# Schizosaccharomyces pombe rfc4 – Replication factor C subunit 4 [O94449]

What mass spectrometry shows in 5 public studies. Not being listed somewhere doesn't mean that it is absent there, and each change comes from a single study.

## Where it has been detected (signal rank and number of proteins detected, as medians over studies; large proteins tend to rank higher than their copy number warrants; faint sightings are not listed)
• cultured cells — rank 1400 of 2400 (3 studies, 1300 to 1600)

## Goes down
• phosphate-free medium for 24 h vs before starvation — Schizosaccharomyces pombe whole-cell lysates — 1.4-fold
• phosphate starvation for 12 h vs phosphate-replete medium — culture medium of Schizosaccharomyces pombe cells grown in defined synthetic medium for 12 h — 2.1-fold (n=3)